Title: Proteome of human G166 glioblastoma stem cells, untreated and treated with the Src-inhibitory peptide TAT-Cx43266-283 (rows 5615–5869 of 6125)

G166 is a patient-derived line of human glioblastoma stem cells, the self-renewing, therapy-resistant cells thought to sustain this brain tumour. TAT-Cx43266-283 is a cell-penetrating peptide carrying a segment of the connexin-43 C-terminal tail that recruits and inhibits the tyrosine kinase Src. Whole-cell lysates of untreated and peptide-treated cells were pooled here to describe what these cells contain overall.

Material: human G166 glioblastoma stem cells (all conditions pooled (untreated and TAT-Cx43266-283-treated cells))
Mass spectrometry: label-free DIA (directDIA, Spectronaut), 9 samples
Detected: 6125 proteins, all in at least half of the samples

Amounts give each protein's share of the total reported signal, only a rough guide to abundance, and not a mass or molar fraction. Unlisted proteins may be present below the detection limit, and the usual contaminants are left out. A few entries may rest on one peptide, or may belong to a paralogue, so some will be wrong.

EGLN1 (Egl nine homolog 1): 4.8 ppm, found in 7 of 9; CDK2AP1 (Cyclin-dependent kinase 2-associated protein 1): 4.8 ppm, found in 7 of 9; UEVLD (Ubiquitin-conjugating enzyme E2 variant 3): 4.8 ppm; NANP (N-acylneuraminate-9-phosphatase): 4.8 ppm; SLC39A10 (Zinc transporter ZIP10): 4.8 ppm; PKP2 (Plakophilin-2): 4.8 ppm, found in 7 of 9; DENND6A (Protein DENND6A): 4.8 ppm; SMARCAD1 (SWI/SNF-related matrix-associated actin-dependent regulator of chromatin subfamily A containing DEAD/H box 1): 4.8 ppm; GDPGP1 (GDP-D-glucose phosphorylase 1): 4.8 ppm; ZNF516 (Zinc finger protein 516): 4.8 ppm; SLC35D2 (Nucleotide sugar transporter SLC35D2): 4.7 ppm; GCC1 (GRIP and coiled-coil domain-containing protein 1): 4.7 ppm, found in 8 of 9; ALAS1 (5-aminolevulinate synthase, non-specific, mitochondrial): 4.7 ppm; FBXO4 (F-box only protein 4): 4.7 ppm; KMT2D (Histone-lysine N-methyltransferase 2D): 4.7 ppm; GSE1 (Genetic suppressor element 1): 4.7 ppm; GATM (Glycine amidinotransferase, mitochondrial): 4.7 ppm; TSEN54 (tRNA-splicing endonuclease subunit Sen54): 4.7 ppm; NKX2-5 (Homeobox protein Nkx-2.5): 4.7 ppm, found in 8 of 9; ATP8A1 (Phospholipid-transporting ATPase IA): 4.7 ppm; QSER1 (Glutamine and serine-rich protein 1): 4.7 ppm, found in 8 of 9; ZNF532 (Zinc finger protein 532): 4.7 ppm.
RYBP (RING1 and YY1-binding protein): 4.7 ppm; TSPYL2 (Testis-specific Y-encoded-like protein 2): 4.7 ppm; BROX (BRO1 domain-containing protein BROX): 4.7 ppm; UTP11 (Probable U3 small nucleolar RNA-associated protein 11): 4.6 ppm; SMG1 (Serine/threonine-protein kinase SMG1): 4.6 ppm; TOM1L2 (TOM1-like protein 2): 4.6 ppm, found in 5 of 9; KDM5A (Lysine-specific demethylase 5A): 4.6 ppm; MED31 (Mediator of RNA polymerase II transcription subunit 31): 4.6 ppm; H1-0 (Histone H1.0): 4.6 ppm; FANCD2 (Fanconi anemia group D2 protein): 4.6 ppm; OFD1 (Centriole and centriolar satellite protein OFD1): 4.6 ppm; C22orf39 (Synaptic plasticity regulator PANTS): 4.6 ppm; CUL3 (Cullin-3): 4.6 ppm; NPEPL1 (Probable aminopeptidase NPEPL1): 4.6 ppm, found in 6 of 9; CCP110 (Centriolar coiled-coil protein of 110 kDa): 4.6 ppm; TMEM39B (Transmembrane protein 39B): 4.6 ppm; UBE2E2 (Ubiquitin-conjugating enzyme E2 E2): 4.6 ppm; TBC1D2B (TBC1 domain family member 2B): 4.5 ppm; RWDD2B (RWD domain-containing protein 2B): 4.5 ppm; ARL6 (ADP-ribosylation factor-like protein 6): 4.5 ppm; NUBPL (Iron-sulfur cluster transfer protein NUBPL): 4.5 ppm; GORAB (RAB6-interacting golgin): 4.5 ppm.
RBL1 (Retinoblastoma-like protein 1): 4.5 ppm; SLC19A1 (Reduced folate transporter): 4.5 ppm; RAPGEF6 (Rap guanine nucleotide exchange factor 6): 4.5 ppm; DCUN1D4 (DCN1-like protein 4): 4.5 ppm; TRIM37 (E3 ubiquitin-protein ligase TRIM37): 4.5 ppm; PTP4A1 (Protein tyrosine phosphatase type IVA 1): 4.5 ppm; STAMBPL1 (AMSH-like protease): 4.5 ppm; SMIM11 (Small integral membrane protein 11): 4.5 ppm; CES2 (Cocaine esterase): 4.5 ppm, found in 8 of 9; TUT4 (Terminal uridylyltransferase 4): 4.5 ppm; RAP2C (Ras-related protein Rap-2c): 4.5 ppm; B4GALT4 (Beta-1,4-galactosyltransferase 4): 4.5 ppm; ADPGK (ADP-dependent glucokinase): 4.5 ppm; RIC1 (Guanine nucleotide exchange factor subunit RIC1): 4.5 ppm; CIZ1 (Cip1-interacting zinc finger protein): 4.5 ppm; NDUFS7 (NADH dehydrogenase [ubiquinone] iron-sulfur protein 7, mitochondrial): 4.4 ppm, found in 6 of 9; SOS1 (Son of sevenless homolog 1): 4.4 ppm; CPT1C (Palmitoyl thioesterase CPT1C): 4.4 ppm; TMEM209 (Transmembrane protein 209): 4.4 ppm, found in 7 of 9; LAMA1 (Laminin subunit alpha-1): 4.4 ppm; RNF149 (E3 ubiquitin-protein ligase RNF149): 4.4 ppm; NECTIN2 (Nectin-2): 4.4 ppm.
DNAJC6 (Auxilin): 4.4 ppm; DNAJA3 (DnaJ homolog subfamily A member 3, mitochondrial): 4.4 ppm, found in 7 of 9; SLC35E2B (Solute carrier family 35 member E2B): 4.4 ppm; TMEM175 (Endosomal/lysosomal proton channel TMEM175): 4.4 ppm; ZNF460 (Zinc finger protein 460): 4.4 ppm; COL21A1 (Collagen alpha-1(XXI) chain): 4.4 ppm; MTMR3 (Phosphatidylinositol-3,5-bisphosphate 3-phosphatase MTMR3): 4.4 ppm; TGOLN2 (Trans-Golgi network integral membrane protein 2): 4.4 ppm; ARHGAP10 (Rho GTPase-activating protein 10): 4.3 ppm; SMURF2 (E3 ubiquitin-protein ligase SMURF2): 4.3 ppm; FBXL15 (F-box/LRR-repeat protein 15): 4.3 ppm; ARHGEF18 (Rho guanine nucleotide exchange factor 18): 4.3 ppm; C8orf82 (UPF0598 protein C8orf82): 4.3 ppm; MREG (Melanoregulin): 4.3 ppm; CCN3 (CCN family member 3): 4.3 ppm; PRKAB2 (5'-AMP-activated protein kinase subunit beta-2): 4.3 ppm; COL11A1 (Collagen alpha-1(XI) chain): 4.3 ppm; KIF21A (Kinesin-like protein KIF21A): 4.3 ppm; MAPK7 (Mitogen-activated protein kinase 7): 4.3 ppm; PARD3 (Partitioning defective 3 homolog): 4.2 ppm; PPP1R2 (Protein phosphatase inhibitor 2): 4.2 ppm; ZNF629 (Zinc finger protein 629): 4.2 ppm.
KANK2 (KN motif and ankyrin repeat domain-containing protein 2): 4.2 ppm; SMARCD3 (SWI/SNF-related matrix-associated actin-dependent regulator of chromatin subfamily D member 3): 4.2 ppm; SCML2 (Sex comb on midleg-like protein 2): 4.2 ppm; NCOR1 (Nuclear receptor corepressor 1): 4.2 ppm; COQ10A (Coenzyme Q-binding protein COQ10 homolog A, mitochondrial): 4.2 ppm; MCRIP2 (MAPK regulated corepressor interacting protein 2): 4.2 ppm, found in 8 of 9; FIGNL1 (Fidgetin-like protein 1): 4.2 ppm, found in 7 of 9; ZNF436 (Zinc finger protein 436): 4.2 ppm; STIM2 (Stromal interaction molecule 2): 4.2 ppm; CELSR2 (Cadherin EGF LAG seven-pass G-type receptor 2): 4.2 ppm; WDR91 (WD repeat-containing protein 91): 4.1 ppm; PLEKHS1 (Pleckstrin homology domain-containing family S member 1): 4.1 ppm; ASAP1 (Arf-GAP with SH3 domain, ANK repeat and PH domain-containing protein 1): 4.1 ppm; MED1 (Mediator of RNA polymerase II transcription subunit 1): 4.1 ppm; OSBPL10 (Oxysterol-binding protein-related protein 10): 4.1 ppm; TDRD3 (Tudor domain-containing protein 3): 4.1 ppm; HNRNPD (Heterogeneous nuclear ribonucleoprotein D0): 4.1 ppm; LTN1 (E3 ubiquitin-protein ligase listerin): 4.1 ppm; CAMKK1 (Calcium/calmodulin-dependent protein kinase kinase 1): 4 ppm; CDK13 (Cyclin-dependent kinase 13): 4 ppm; BIRC5 (Baculoviral IAP repeat-containing protein 5): 4 ppm; TRMT10A (tRNA methyltransferase 10 homolog A): 4 ppm.
CARNMT1 (Carnosine N-methyltransferase): 4 ppm; KDM3A (Lysine-specific demethylase 3A): 4 ppm; PIK3CB (Phosphatidylinositol 4,5-bisphosphate 3-kinase catalytic subunit beta isoform): 4 ppm; AMACR (Alpha-methylacyl-CoA racemase): 4 ppm; USP9X (Ubiquitin carboxyl-terminal hydrolase 9X): 4 ppm; TPST2 (Protein-tyrosine sulfotransferase 2): 4 ppm; TUT1 (Speckle targeted PIP5K1A-regulated poly(A) polymerase): 4 ppm; CENPU (Centromere protein U): 4 ppm, found in 8 of 9; MTERF4 (Transcription termination factor 4, mitochondrial): 3.9 ppm; ZER1 (Protein zer-1 homolog): 3.9 ppm; CLU (Clusterin): 3.9 ppm; L3MBTL3 (Lethal(3)malignant brain tumor-like protein 3): 3.9 ppm; ELOVL6 (Very long chain fatty acid elongase 6): 3.9 ppm, found in 8 of 9; STARD4 (StAR-related lipid transfer protein 4): 3.9 ppm; PITPNM1 (Membrane-associated phosphatidylinositol transfer protein 1): 3.9 ppm; HECTD4 (Probable E3 ubiquitin-protein ligase HECTD4): 3.9 ppm; ATAD2 (ATPase family AAA domain-containing protein 2): 3.8 ppm; STARD3 (StAR-related lipid transfer protein 3): 3.8 ppm; NFKBIE (NF-kappa-B inhibitor epsilon): 3.8 ppm, found in 8 of 9; CDC25C (M-phase inducer phosphatase 3): 3.8 ppm; FOSL2 (Fos-related antigen 2): 3.8 ppm; NAA25 (N-alpha-acetyltransferase 25, NatB auxiliary subunit): 3.8 ppm.
LY96 (Lymphocyte antigen 96): 3.8 ppm; POLR2J (DNA-directed RNA polymerase II subunit RPB11-a): 3.8 ppm; TRMT44 (Probable tRNA (uracil-O(2)-)-methyltransferase): 3.8 ppm; CEP170 (Centrosomal protein of 170 kDa): 3.8 ppm, found in 8 of 9; LRP1 (Prolow-density lipoprotein receptor-related protein 1): 3.8 ppm; CYP51A1 (Lanosterol 14-alpha demethylase): 3.8 ppm; CCNK (Cyclin-K): 3.8 ppm; PGAP1 (GPI inositol-deacylase): 3.8 ppm; CCDC92 (Coiled-coil domain-containing protein 92): 3.8 ppm; ZNF146 (Zinc finger protein OZF): 3.7 ppm; SREBF2 (Sterol regulatory element-binding protein 2): 3.7 ppm; WDR89 (WD repeat-containing protein 89): 3.7 ppm; SHROOM4 (Protein Shroom4): 3.7 ppm; TRPS1 (Zinc finger transcription factor Trps1): 3.7 ppm; USP18 (Ubl carboxyl-terminal hydrolase 18): 3.7 ppm, found in 8 of 9; MED16 (Mediator of RNA polymerase II transcription subunit 16): 3.7 ppm; C1orf43 (Protein C1orf43): 3.7 ppm; ZMYND11 (Zinc finger MYND domain-containing protein 11): 3.6 ppm; FLCN (Folliculin): 3.6 ppm; ARMH3 (Armadillo-like helical domain-containing protein 3): 3.6 ppm; CEP250 (Centrosome-associated protein CEP250): 3.6 ppm; MDFIC (MyoD family inhibitor domain-containing protein): 3.6 ppm.
RB1CC1 (RB1-inducible coiled-coil protein 1): 3.6 ppm; RAD54L2 (Helicase ARIP4): 3.6 ppm, found in 6 of 9; MROH1 (Maestro heat-like repeat-containing protein family member 1): 3.6 ppm; USP34 (Ubiquitin carboxyl-terminal hydrolase 34): 3.6 ppm; CFI (Complement factor I): 3.5 ppm; SELENOO (Protein adenylyltransferase SelO, mitochondrial): 3.5 ppm; HNRNPA1L2 (Heterogeneous nuclear ribonucleoprotein A1-like 2): 3.5 ppm, found in 8 of 9; DCAF10 (DDB1- and CUL4-associated factor 10): 3.5 ppm; TLE3 (Transducin-like enhancer protein 3): 3.5 ppm; FBN1 (Fibrillin-1): 3.5 ppm; BNIP3 (BCL2/adenovirus E1B 19 kDa protein-interacting protein 3): 3.5 ppm; KCTD10 (BTB/POZ domain-containing adapter for CUL3-mediated RhoA degradation protein 3): 3.5 ppm, found in 8 of 9; BLTP2 (Bridge-like lipid transfer protein family member 2): 3.5 ppm; COQ10B (Coenzyme Q-binding protein COQ10 homolog B, mitochondrial): 3.5 ppm, found in 8 of 9; CCDC32 (Coiled-coil domain-containing protein 32): 3.5 ppm; GRAMD2B (GRAM domain-containing protein 2B): 3.5 ppm; KIF23 (Kinesin-like protein KIF23): 3.5 ppm; ANKRD28 (Serine/threonine-protein phosphatase 6 regulatory ankyrin repeat subunit A): 3.5 ppm; SUPT20H (Transcription factor SPT20 homolog): 3.4 ppm; GKAP1 (G kinase-anchoring protein 1): 3.4 ppm; C6orf89 (Bombesin receptor-activated protein C6orf89): 3.4 ppm; STK11 (Serine/threonine-protein kinase STK11): 3.4 ppm, found in 6 of 9.
FAM241A (Uncharacterized protein FAM241A): 3.4 ppm; GSTCD (Glutathione S-transferase C-terminal domain-containing protein): 3.4 ppm; EPHB4 (Ephrin type-B receptor 4): 3.4 ppm, found in 7 of 9; DBNL (Drebrin-like protein): 3.4 ppm; ALDH6A1 (Methylmalonate-semialdehyde/malonate-semialdehyde dehydrogenase [acylating], mitochondrial): 3.4 ppm; PCGF6 (Polycomb group RING finger protein 6): 3.4 ppm; HMGN3 (High mobility group nucleosome-binding domain-containing protein 3): 3.4 ppm; ING4 (Inhibitor of growth protein 4): 3.4 ppm; PTBP3 (Polypyrimidine tract-binding protein 3): 3.4 ppm; ZSWIM8 (Zinc finger SWIM domain-containing protein 8): 3.4 ppm, found in 8 of 9; ZDHHC18 (Palmitoyltransferase ZDHHC18): 3.4 ppm; CIBAR1 (CBY1-interacting BAR domain-containing protein 1): 3.3 ppm; RAB12 (Ras-related protein Rab-12): 3.3 ppm; SERF2 (Small EDRK-rich factor 2): 3.3 ppm, found in 8 of 9; C9orf72 (Guanine nucleotide exchange factor C9orf72): 3.3 ppm; EHMT2 (Histone-lysine N-methyltransferase EHMT2): 3.3 ppm; WHR1 (Winged helix repair factor 1): 3.3 ppm; BRF1 (Transcription factor IIIB 90 kDa subunit): 3.3 ppm; ABLIM1 (Actin-binding LIM protein 1): 3.3 ppm; PIBF1 (Progesterone-induced-blocking factor 1): 3.2 ppm; SZT2 (KICSTOR complex protein SZT2): 3.2 ppm, found in 8 of 9; WDR19 (WD repeat-containing protein 19): 3.2 ppm.
OXSM (3-oxoacyl-[acyl-carrier-protein] synthase, mitochondrial): 3.2 ppm; SEPTIN6 (Septin-6): 3.2 ppm; KIF3C (Kinesin-like protein KIF3C): 3.2 ppm; MAP2K6 (Dual specificity mitogen-activated protein kinase kinase 6): 3.2 ppm; MTIF3 (Translation initiation factor IF-3, mitochondrial): 3.2 ppm; RFXAP (Regulatory factor X-associated protein): 3.2 ppm; BCR (Breakpoint cluster region protein): 3.2 ppm; SCYL3 (Protein-associating with the carboxyl-terminal domain of ezrin): 3.2 ppm; CDAN1 (Codanin-1): 3.2 ppm; DNAAF2 (Protein kintoun): 3.2 ppm; RELCH (RAB11-binding protein RELCH): 3.2 ppm, found in 5 of 9; LYST (Lysosomal-trafficking regulator): 3.1 ppm; RPUSD4 (Pseudouridylate synthase RPUSD4, mitochondrial): 3.1 ppm; DONSON (Protein downstream neighbor of Son): 3.1 ppm; SEPHS2 (Selenide, water dikinase 2): 3.1 ppm; MELK (Maternal embryonic leucine zipper kinase): 3.1 ppm; ROBO2 (Roundabout homolog 2): 3.1 ppm, found in 8 of 9; ARHGAP12 (Rho GTPase-activating protein 12): 3.1 ppm, found in 8 of 9; BCL9 (B-cell CLL/lymphoma 9 protein): 3.1 ppm; RNASEL (2-5A-dependent ribonuclease): 3.1 ppm, found in 8 of 9; CHEK1 (Serine/threonine-protein kinase Chk1): 3.1 ppm, found in 8 of 9; ANGEL1 (Protein angel homolog 1): 3.1 ppm.
FBXW2 (F-box/WD repeat-containing protein 2): 3.1 ppm; ZDHHC12 (Palmitoyltransferase ZDHHC12): 3 ppm; AMOTL1 (Angiomotin-like protein 1): 3 ppm; CHTF8 (Chromosome transmission fidelity protein 8 homolog): 3 ppm; TARBP1 (tRNA (guanosine(18)-2'-O)-methyltransferase TARBP1): 3 ppm; SCARB1 (Scavenger receptor class B member 1): 3 ppm, found in 5 of 9; MSRB3 (Methionine-R-sulfoxide reductase B3): 3 ppm; DOP1B (Protein DOP1B): 3 ppm; FAM53C (Protein FAM53C): 3 ppm, found in 8 of 9; MTM1 (Myotubularin): 3 ppm; TMEM87B (Transmembrane protein 87B): 3 ppm; TNRC6A (Trinucleotide repeat-containing gene 6A protein): 3 ppm; PRR11 (Proline-rich protein 11): 2.9 ppm; RAB4B (Ras-related protein Rab-4B): 2.9 ppm; PSMC3IP (Homologous-pairing protein 2 homolog): 2.9 ppm, found in 6 of 9; POLI (DNA polymerase iota): 2.9 ppm; TBC1D22B (TBC1 domain family member 22B): 2.9 ppm; GIT2 (ARF GTPase-activating protein GIT2): 2.9 ppm; ZDHHC21 (Palmitoyltransferase ZDHHC21): 2.9 ppm; TCEAL1 (Transcription elongation factor A protein-like 1): 2.9 ppm; FOXK2 (Forkhead box protein K2): 2.9 ppm, found in 8 of 9; PDE4DIP (Myomegalin): 2.9 ppm.
RALGPS2 (Ras-specific guanine nucleotide-releasing factor RalGPS2): 2.9 ppm; ARHGEF28 (Rho guanine nucleotide exchange factor 28): 2.9 ppm; NDUFAF7 (Protein arginine methyltransferase NDUFAF7, mitochondrial): 2.9 ppm; RFXANK (DNA-binding protein RFXANK): 2.8 ppm; PLEKHA3 (Pleckstrin homology domain-containing family A member 3): 2.8 ppm; CCDC149 (Coiled-coil domain-containing protein 149): 2.8 ppm; NOL8 (Nucleolar protein 8): 2.8 ppm; POT1 (Protection of telomeres protein 1): 2.8 ppm; MAP3K20 (Mitogen-activated protein kinase kinase kinase 20): 2.8 ppm; SMUG1 (Single-strand selective monofunctional uracil DNA glycosylase): 2.8 ppm; CRY1 (Cryptochrome-1): 2.8 ppm; TADA1 (Transcriptional adapter 1): 2.8 ppm, found in 6 of 9; BEND3 (BEN domain-containing protein 3): 2.8 ppm.